# Caenorhabditis elegans abhd-3.1 (ABHydrolase Domain containing homolog) [Q9U1Z6]

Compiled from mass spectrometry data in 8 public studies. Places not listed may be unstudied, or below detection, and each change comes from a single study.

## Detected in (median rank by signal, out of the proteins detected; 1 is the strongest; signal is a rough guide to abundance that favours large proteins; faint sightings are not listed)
  intestine  no. 1100 of 2100 (1 study)
  whole organism  no. 2700 of 5300 (1 study)
  whole body  no. 2700 of 5100 (2 studies, 2300 to 3200)
  whole animal  no. 3600 of 5500 (2 studies, 3200 to 4000)

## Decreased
  UV-B (60 mJ/cm2, 6 h) vs mock treatment [whole L1 larvae of Caenorhabditis elegans (wild type N2)]: 1.8x (n=5)
  UV-B (60 mJ/cm2, 6 h) vs mock treatment [whole L1 larvae of Caenorhabditis elegans lin-52(n771) mutants]: 2.3x (n=5)
  day 6 vs day 0, wild type [insoluble protein aggregates from Caenorhabditis elegans]: quantified only in wt D0 (n=3)

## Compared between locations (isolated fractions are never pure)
  gonad vs intestine, single-worm tissue [Caenorhabditis elegans]: quantified only in intestine, 1 worm (n=6)
  gonad vs intestine, tissue pooled from five worms [Caenorhabditis elegans]: 11x lower (n=4)